## Os01g0269000 (hydroxymethylglutaryl-CoA lyase), Oryza sativa

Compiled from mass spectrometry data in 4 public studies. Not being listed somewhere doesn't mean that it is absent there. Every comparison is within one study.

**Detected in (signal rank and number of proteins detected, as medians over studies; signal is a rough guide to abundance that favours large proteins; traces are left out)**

  seedling | #2000 of 4200 (1 study)
  seed | #3500 of 6000 (1 study)
  leaf | #4800 of 7800 (3 studies, 2300 to 6600)

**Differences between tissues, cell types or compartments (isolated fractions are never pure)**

  Oryza sativa | seed vs leaf | 2.1x lower (n=3)